Title: Mus musculus Sperm acrosome-associated protein 9 (Spaca9) [Q7TPM5]

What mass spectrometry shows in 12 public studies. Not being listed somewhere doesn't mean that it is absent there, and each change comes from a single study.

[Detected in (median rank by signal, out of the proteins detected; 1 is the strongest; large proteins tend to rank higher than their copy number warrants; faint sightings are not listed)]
sperm  #140 of 4200 (3 studies, 130 to 290)
testis  #270 of 3600 (5 studies, 190 to 2800)
round spermatids  #2200 of 6100 (2 studies, 650 to 3800)
epididymal white adipose tissue  #2700 of 4400 (1 study)

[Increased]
round spermatids vs late diplotene spermatocytes — sorted male germ cells from mouse testis — 38x (n=3)
zygotene vs leptotene spermatocytes — sorted male germ cells from mouse testis — 10x (n=3)

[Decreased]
human aromatase overexpression (AROM+) vs wild type — testis of 11-month-old male mice — 4.6x (n=3)
NHWD870 (4 mg/kg, 3 weeks) vs untreated — testis of six-week-old male C57 mice — 1.6x (n=3)